== Sus scrofa ZNF598, Zinc finger protein 598 ==

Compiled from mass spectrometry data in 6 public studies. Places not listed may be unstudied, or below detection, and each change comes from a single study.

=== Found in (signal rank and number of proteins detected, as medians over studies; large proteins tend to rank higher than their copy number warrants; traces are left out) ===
  pancreas	rank 2700 of 6500 (2 studies, 2500 to 3000)
  pancreatic ductal organoids	rank 3500 of 8300 (1 study)
  duodenum	rank 2400 of 3500 (1 study)
  liver	rank 3400 of 5600 (1 study)
  pituitary gland	rank 4000 of 6400 (1 study)

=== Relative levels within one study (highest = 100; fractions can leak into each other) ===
  distal colon 100, proximal colon 92, jejunum 53

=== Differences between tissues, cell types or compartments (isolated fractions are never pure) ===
  jejunum vs proximal colon [gastrointestinal mucus of adult pig]: 1.6-fold lower (n=3)